**RARRES2 – Chemerin in Gallus gallus [A0A0K0PUH6]**

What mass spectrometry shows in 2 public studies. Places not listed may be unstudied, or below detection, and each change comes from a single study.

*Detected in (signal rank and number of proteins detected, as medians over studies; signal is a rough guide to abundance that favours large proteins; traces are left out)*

- liver | #2900 of 5300 (1 study)

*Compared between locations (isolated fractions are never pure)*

- migrasomes (collagen) vs cell body [Gallus gallus embryo cells]: 2.7x higher (n=3)
- migrasomes (trypsin) vs cell body [Gallus gallus embryo cells]: 2.5x higher (n=2)